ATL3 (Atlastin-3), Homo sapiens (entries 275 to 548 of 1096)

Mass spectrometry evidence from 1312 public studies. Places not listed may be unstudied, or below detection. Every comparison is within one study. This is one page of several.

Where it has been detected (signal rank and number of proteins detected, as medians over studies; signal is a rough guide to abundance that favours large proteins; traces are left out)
22Rv1 cells: no. 820 of 5200 (7 studies, 410 to 2200)
LM3 cells: no. 830 of 5300 (1 study)
Ewing sarcoma xenograft tumors (Homo sapiens with Mus musculus): no. 860 of 5600 (1 study)
monocyte-derived dendritic cells: no. 530 of 2100 (1 study)
A-498 cells: no. 840 of 5300 (2 studies, 620 to 1100)
LNCaP cells: no. 810 of 5000 (8 studies, middle half 660 to 1000)
NCI-H2030 cells: no. 870 of 5600 (2 studies, 420 to 1300)
GP2d cells: no. 910 of 6200 (1 study)
NCI-H1650 cells: no. 670 of 3300 (1 study)
ES-2 cells: no. 810 of 4800 (1 study)
AsPC-1 cells: no. 740 of 4000 (3 studies, 510 to 920)
dental pulp stem cells: no. 770 of 4400 (1 study)
MCF10A cells: no. 790 of 4500 (10 studies, middle half 680 to 1000)
OKF6/TERT1 cells: no. 760 of 4100 (1 study)
brain endothelial cells: no. 1100 of 8500 (1 study)
mammary xenograft tumor (Homo sapiens with Mus musculus): no. 1100 of 8100 (1 study)
MOLM-13 cells: no. 830 of 4800 (4 studies, 670 to 1000)
A549 cells: no. 940 of 6200 (31 studies, middle half 710 to 1300)
OCI-AML3 cells: no. 780 of 4300 (3 studies, 480 to 810)
bone marrow plasma cells: no. 850 of 4900 (2 studies, 710 to 980)
NB4 cells: no. 840 of 4900 (2 studies, 820 to 870)
lung: no. 700 of 3400 (9 studies, middle half 680 to 1000)
urothelial cells (Homo sapiens with BK polyomavirus): no. 1000 of 7500 (1 study)
endothelial colony forming cells: no. 1100 of 8300 (1 study)
midbrain organoids: no. 960 of 6300 (1 study)
adrenal gland: no. 960 of 6300 (3 studies, 940 to 1300)
coronary artery endothelial cells: no. 680 of 3100 (3 studies, 480 to 910)
H226 cells: no. 680 of 3100 (1 study)
platelets: no. 700 of 3300 (6 studies, 400 to 980)
Capan-2 cells: no. 740 of 3700 (2 studies, 580 to 900)
trophectoderm stem cells: no. 680 of 3000 (1 study)
testicular peritubular cells: no. 620 of 2600 (2 studies, 610 to 640)
EGI-1 cells: no. 940 of 5800 (1 study)
BJ-5ta cells: no. 990 of 6400 (1 study)
epidermal keratinocytes: no. 670 of 2900 (3 studies, 360 to 1200)
SK-N-SH cells (Homo sapiens with Japanese encephalitis virus): no. 700 of 3200 (1 study)
uterosacral ligament: no. 370 of 870 (1 study)
HPAF-II cells: no. 650 of 2700 (3 studies, 590 to 790)
BT-549 cells: no. 960 of 5900 (4 studies, 570 to 3100)
451Lu cells: no. 780 of 4000 (1 study)
cancer cell lines: no. 1000 of 6900 (2 studies, 610 to 1500)
bronchoalveolar lavage fluid: no. 850 of 4600 (1 study)
U2OS cells: no. 870 of 4800 (20 studies, middle half 570 to 1100)
iPSC-derived astrocytes: no. 1000 of 6800 (4 studies, 230 to 3000)
low-grade serous ovarian carcinoma cell lines: no. 930 of 5500 (1 study)
dermis: no. 630 of 2500 (2 studies, 550 to 720)
MDA-MB-435 cells: no. 570 of 2000 (1 study)
SK-N-SH cells (Homo sapiens with West Nile virus): no. 720 of 3200 (1 study)
SCC-25 cells: no. 720 of 3300 (1 study)
SEM cells: no. 1100 of 8100 (1 study)
SK-N-SH cells: no. 730 of 3300 (1 study)
RPMI-8226 cells: no. 1000 of 6200 (2 studies, 950 to 1000)
OCI-Ly1 cells: no. 1100 of 7900 (1 study)
myotubes: no. 640 of 2500 (3 studies, 580 to 830)
cerebral thrombus: no. 300 of 530 (1 study)
triple-negative breast cancer cells: no. 610 of 2300 (1 study)
leukemic stem/progenitor cells: no. 1100 of 7800 (1 study)
iPSC-derived microglia: no. 890 of 4800 (4 studies, 860 to 1500)
exocrine pancreas: no. 980 of 5800 (2 studies, 930 to 1000)
U937 cells: no. 950 of 5400 (6 studies, 690 to 2300)
urothelial cells: no. 1100 of 7500 (1 study)
AC16 cells: no. 1000 of 6500 (2 studies, 980 to 1100)
skull bone marrow: no. 860 of 4300 (1 study)
endometrial stromal cells: no. 460 of 1300 (1 study)
MCF-7 cells: no. 890 of 4600 (33 studies, middle half 680 to 1500)
keratinocytes: no. 840 of 4100 (6 studies, 610 to 1300)
THP-1 macrophages: no. 910 of 4800 (8 studies, middle half 740 to 1100)
SD-1 cells: no. 1000 of 5700 (1 study)
glioblastoma cells: no. 930 of 5000 (6 studies, 320 to 1700)
intracellular in epithelial cells (Pseudomonas aeruginosa with Homo sapiens): no. 860 of 4200 (1 study)
adipose-derived stem cells: no. 730 of 3100 (1 study)
RPE1 cells: no. 730 of 3000 (5 studies, 340 to 1400)
peripheral blood mononuclear cells: no. 1000 of 5900 (5 studies, 780 to 2600)
Hs 766T cells: no. 690 of 2700 (1 study)
KURAMOCHI cells: no. 950 of 5100 (1 study)
myoblasts: no. 690 of 2700 (2 studies, 650 to 730)
umbilical vein endothelial cells: no. 860 of 4100 (6 studies, 490 to 1300)
bone marrow mesenchymal progenitor cells: no. 790 of 3500 (1 study)
EA.hy926 cells: no. 1200 of 7900 (2 studies, 750 to 1600)
SET-2 cells: no. 1000 of 5900 (1 study)
JJN-3 cells: no. 1200 of 8400 (1 study)
NB1 cells: no. 1200 of 8300 (2 studies, 1000 to 1500)
osteosarcoma cells: no. 1200 of 7100 (1 study)
stratum corneum: no. 810 of 3500 (1 study)
A549 cells (Homo sapiens with Severe acute respiratory syndrome coronavirus 2): no. 870 of 4100 (4 studies, 770 to 2500)
skin tumor: no. 1100 of 6500 (1 study)
iPSC-derived macrophages: no. 920 of 4500 (4 studies, 550 to 1300)
NCI-H660 cells: no. 1300 of 9500 (1 study)
lung adenocarcinoma cells: no. 1200 of 7100 (2 studies)
anterior lens capsule: no. 1000 of 5500 (1 study)
PNT1A cells: no. 1000 of 5300 (1 study)
N/TERT keratinocytes: no. 950 of 4700 (1 study)
pancreas: no. 940 of 4500 (5 studies, 860 to 3000)
lymph node perfusate: no. 540 of 1500 (1 study)
A549 cells (Homo sapiens with Influenza B virus): no. 1000 of 5300 (1 study)
bone marrow: no. 870 of 3800 (2 studies, 820 to 920)
skin: no. 820 of 3400 (11 studies, middle half 550 to 970)
RKO cells: no. 1100 of 5600 (8 studies, middle half 950 to 1300)
BT12 cells: no. 680 of 2400 (1 study)
intestinal epithelial cell monolayers: no. 1000 of 5500 (1 study)
THP-1 cells (Homo sapiens with Mycobacterium marinum): no. 780 of 3100 (1 study)
MelJuSo cells: no. 1000 of 5000 (2 studies, 790 to 1200)
Caco-2 cells: no. 980 of 4900 (6 studies, 280 to 1500)
nasal mucosa: no. 890 of 4000 (1 study)
RD cells: no. 1200 of 7700 (2 studies, 1100 to 1400)
microglia: no. 1200 of 7200 (1 study)
pelvis: no. 1100 of 5400 (1 study)
prostate tumor xenograft: no. 550 of 1500 (1 study)
H4 neuroglioma cells: no. 840 of 3500 (1 study)
HPAC cells: no. 940 of 4300 (2 studies, 920 to 940)
SF188 cells: no. 760 of 2800 (1 study)
SKM-1 cells: no. 1100 of 6000 (1 study)
CaOV3 cells: no. 1000 of 5000 (1 study)
KMS-34 cells: no. 990 of 4700 (1 study)
renal proximal tubular epithelial cells (Homo sapiens with BK polyomavirus): no. 1300 of 7500 (1 study)
liver microtissues: no. 530 of 1300 (1 study)
pheochromocytoma cells: no. 880 of 3600 (1 study)
HFE cells: no. 600 of 1700 (1 study)
ECRF24 cells: no. 840 of 3300 (1 study)
IMR-90 cells: no. 1300 of 7500 (1 study)
urothelial tumor cells: no. 890 of 3700 (1 study)
A549-ACE2 cells (Homo sapiens with Severe acute respiratory syndrome coronavirus 2): no. 1100 of 5700 (3 studies, 650 to 1400)
breast: no. 700 of 2300 (4 studies, 680 to 920)
enteroids: no. 1200 of 6300 (1 study)
MKN45 cells: no. 720 of 2400 (1 study)
breast tumor: no. 940 of 4100 (7 studies, 820 to 2200)
colon mucosa: no. 900 of 3700 (4 studies, 620 to 1000)
bone marrow mesenchymal stem cells: no. 930 of 4000 (3 studies, 550 to 1000)
SK-N-BE(2) cells (Homo sapiens with Human alphaherpesvirus 3): no. 1100 of 5600 (1 study)
C-28/I2 cells: no. 920 of 3800 (1 study)
A549-ACE2 cells (Homo sapiens with Severe acute respiratory syndrome-related coronavirus): no. 1100 of 5700 (1 study)
CD4+CCR6+ T cells: no. 1000 of 5000 (1 study)
1321N1 cells: no. 1600 of 11000 (1 study)
HaCaT cells: no. 1000 of 4900 (6 studies, 780 to 1600)
appendix: no. 680 of 2000 (1 study)
Jurkat cells: no. 1200 of 5900 (18 studies, middle half 740 to 1400)
WPMY-1 cells: no. 840 of 3100 (1 study)
renal proximal tubular epithelial cells: no. 1300 of 7500 (1 study)
jejunal enterocytes: no. 1200 of 6200 (1 study)
MV4-11 cells: no. 1200 of 6300 (6 studies, 790 to 1800)
A549-ACE2 cells: no. 1200 of 5700 (3 studies, 710 to 1500)
kidney tubulointerstitium: no. 1300 of 6800 (1 study)
A549 cells (Homo sapiens with Simian adenovirus Y25 with Severe acute respiratory syndrome coronavirus 2): no. 1200 of 6400 (1 study)
LNCaP AI cells: no. 1300 of 6700 (1 study)
PL45 cells: no. 770 of 2500 (1 study)
Ewing sarcoma cells: no. 1300 of 7300 (1 study)
NIH:OVCAR-3 cells: no. 1100 of 4900 (1 study)
EOL-1 cells: no. 1200 of 5900 (1 study)
HEL92.1.7 cells: no. 1200 of 5800 (1 study)
Caki-2 cells: no. 890 of 3300 (1 study)
BPH1 cells: no. 620 of 1600 (1 study)
honeycomb cyst airway: no. 940 of 3500 (1 study)
giant cell tumor of bone cells: no. 1300 of 7000 (1 study)
iPSC-derived myoblasts: no. 1200 of 5700 (1 study)
hepatocyte spheroids: no. 900 of 3200 (3 studies, 900 to 1000)
Caco-2 cells (Homo sapiens with Severe acute respiratory syndrome coronavirus 2): no. 1100 of 5100 (4 studies, 600 to 3400)
pancreatic neuroendocrine neoplasm: no. 1300 of 7000 (1 study)
pelvis bone marrow: no. 1200 of 5500 (1 study)
sputum: no. 750 of 2200 (2 studies, 660 to 840)
JHOC-5 cells: no. 1300 of 6900 (2 studies, 1300 to 1400)
LS174T cells: no. 1100 of 4700 (2 studies, 940 to 1300)
blood neutrophils: no. 940 of 3500 (10 studies, middle half 790 to 1100)
placental villi: no. 910 of 3200 (1 study)
THP-1 cells: no. 1100 of 4800 (16 studies, middle half 820 to 1500)
hepatocytes: no. 960 of 3500 (7 studies, 590 to 1200)
meningioma: no. 650 of 1600 (2 studies, 620 to 670)
HL-60 cells: no. 1200 of 5400 (5 studies, 360 to 1400)
left atrium: no. 1200 of 5300 (1 study)
infected red blood cells (Plasmodium falciparum with Homo sapiens): no. 710 of 1900 (1 study)
TIG-3 cells: no. 1300 of 6700 (1 study)
colon: no. 1100 of 4300 (8 studies, middle half 930 to 1200)
OPM-2 cells: no. 1500 of 8100 (1 study)
jejunal mucosa: no. 1300 of 6400 (1 study)
jejunal enteroids: no. 1300 of 6700 (1 study)
colorectal cancer organoids: no. 1300 of 6200 (3 studies, 870 to 1800)
HUVEC-CS cells: no. 1300 of 5900 (1 study)
SeAx cells: no. 970 of 3500 (1 study)
BEAS-2B cells: no. 1200 of 5100 (2 studies, 1100 to 1300)
IGROV1 cells: no. 1200 of 5200 (1 study)
HT-29 cells: no. 1400 of 7100 (6 studies, 1100 to 2400)
olfactory mucosa: no. 950 of 3300 (1 study)
H1688 cells: no. 770 of 2200 (1 study)
tonsil: no. 1200 of 5000 (1 study)
T24 cells: no. 1300 of 5700 (3 studies, 1000 to 1600)
neuroblastoma cells: no. 1000 of 3800 (1 study)
LN-18 cells: no. 790 of 2300 (1 study)
prostate cancer organoids: no. 1400 of 7100 (1 study)
Huh1 cells: no. 1300 of 5900 (2 studies, 1100 to 1400)
U251 cells: no. 1200 of 5400 (3 studies, 680 to 5300)
urothelial tumoroids: no. 1000 of 3800 (1 study)
naive pluripotent stem cells: no. 1100 of 4300 (1 study)
brain microvascular endothelial cells: no. 1200 of 4900 (5 studies, 470 to 1400)
high-grade glioma: no. 1200 of 4600 (1 study)
HBEC3-KT cells: no. 1200 of 4600 (1 study)
liver: no. 1200 of 4700 (21 studies, middle half 840 to 1700)
OV81.2 cells: no. 1500 of 7200 (1 study)
SK-MEL-28 cells: no. 1400 of 7000 (2 studies, 1100 to 1700)
Hs 578T cells: no. 1300 of 5600 (2 studies, 180 to 2400)
KM12L4a cells: no. 1300 of 5600 (1 study)
SW1990 cells: no. 1400 of 7000 (1 study)
COR-L24 cells: no. 1600 of 8500 (1 study)
cartilage chondrocytes: no. 960 of 3100 (1 study)
heart left ventricle: no. 1400 of 6800 (2 studies, 1400 to 1500)
monocytes: no. 940 of 2900 (4 studies, 380 to 1300)
MM.1S cells: no. 1300 of 5600 (8 studies, middle half 690 to 1900)
low-density neutrophils: no. 1000 of 3200 (1 study)
T2 cells: no. 1200 of 4700 (1 study)
KG-1 cells: no. 1400 of 6000 (1 study)
NCI-H23 cells: no. 1400 of 6100 (2 studies, 620 to 2100)
memory T cells: no. 1300 of 5500 (1 study)
esophagus: no. 1000 of 3400 (5 studies, 160 to 1700)
breast cell lines: no. 860 of 2300 (1 study)
placental villi (Homo sapiens with Zika virus): no. 1000 of 3200 (1 study)
MFM223 and MDA-MB-231 cells: no. 1500 of 6900 (1 study)
ileum: no. 1100 of 3500 (1 study)
vertebra: no. 1400 of 5700 (1 study)
CD34+ hematopoietic stem/progenitor cells: no. 1500 of 7000 (1 study)
UPMM3 cells: no. 1000 of 3200 (1 study)
vertebral bone marrow: no. 510 of 760 (1 study)
OVSAHO cells: no. 1300 of 5000 (1 study)
RPTEC/TERT1 cells: no. 1100 of 3300 (2 studies, 880 to 1200)
AML blasts: no. 1400 of 5800 (2 studies, 450 to 2400)
mobilized peripheral blood CD34+ cells: no. 1700 of 8300 (1 study)
pancreatic islets: no. 1300 of 4700 (3 studies, 840 to 1400)
prostate: no. 1300 of 4700 (2 studies, 1100 to 1400)
HCT116 cells: no. 1400 of 5700 (29 studies, middle half 1200 to 1800)
colorectal tumor: no. 1200 of 4000 (5 studies, 630 to 1800)
intestinal organoid monolayers (Homo sapiens with microbial community): no. 1500 of 6300 (1 study)
OCI-AML2 cells: no. 1400 of 5200 (2 studies, 1200 to 1600)
HT-1080 cells: no. 1300 of 5000 (5 studies, 820 to 1600)
Hep3B2.1-7 cells: no. 1500 of 6600 (1 study)
neutrophils: no. 1000 of 2900 (5 studies, 530 to 1100)
differentiated neural progenitor cells: no. 1500 of 5900 (1 study)
RERF-LC-KJ cells: no. 1100 of 3300 (1 study)
SCC61 cells: no. 1100 of 3300 (1 study)
HSB-2 cells: no. 1100 of 3300 (1 study)
SCC13 cells: no. 1300 of 4400 (1 study)
NUGC cells: no. 910 of 2200 (1 study)
soleus muscle: no. 1500 of 5800 (1 study)
kidney: no. 1200 of 3900 (5 studies, 1000 to 1500)
pancreatic tumor stroma: no. 840 of 1900 (1 study)
induced hepatocytes: no. 1500 of 5900 (1 study)
esophageal epithelium: no. 960 of 2500 (1 study)
CD4+ T cells: no. 1700 of 7700 (3 studies, 1100 to 2400)
LOUCY cells: no. 1200 of 3600 (1 study)
CCRF-CEM cells: no. 1200 of 3600 (1 study)
H1944 cells: no. 1000 of 2700 (1 study)
pancreatic tumor epithelium: no. 1100 of 3200 (1 study)
sperm: no. 990 of 2600 (9 studies, middle half 940 to 1200)
LP-1 cells: no. 1800 of 8100 (1 study)
diffuse intrinsic pontine glioma cells: no. 1100 of 3300 (1 study)
melanoma: no. 1700 of 7300 (3 studies, 970 to 1700)
H1975 cells: no. 1100 of 3000 (1 study)
HepaRG cells: no. 930 of 2200 (3 studies, 680 to 1100)
epidermis: no. 900 of 2100 (4 studies, 320 to 1200)
embryoid bodies: no. 1400 of 4700 (1 study)
lymphoblastoid cells: no. 1200 of 3600 (2 studies, 1000 to 1400)
T cells: no. 1300 of 4200 (6 studies, 930 to 2400)
PC-3 and PC-3M cells: no. 1000 of 2600 (1 study)
circulating osteoprogenitor cells: no. 1100 of 2900 (1 study)
NCI-H292 cells: no. 910 of 2000 (1 study)
AGS cells: no. 1500 of 5300 (3 studies, 1400 to 2100)
AML cells: no. 1500 of 5800 (4 studies, 580 to 2100)
gingival epithelial cells: no. 680 of 1100 (1 study)
MOLT-16 cells: no. 1200 of 3400 (1 study)
SUP-T1 cells: no. 1100 of 2700 (2 studies)
glioblastoma tumor: no. 1200 of 3100 (1 study)
ovarian carcinoma: no. 1400 of 4400 (1 study)
prostate cancer cells: no. 1800 of 7100 (3 studies, 570 to 1900)
KBM-7 cells: no. 1800 of 7500 (1 study)
liver metastasis: no. 1700 of 7000 (1 study)
Patu-T cells: no. 1100 of 2800 (1 study)
UPMD2 cells: no. 1200 of 3200 (1 study)
Huh7 xenograft tumor (Homo sapiens with Mus musculus): no. 1400 of 4400 (1 study)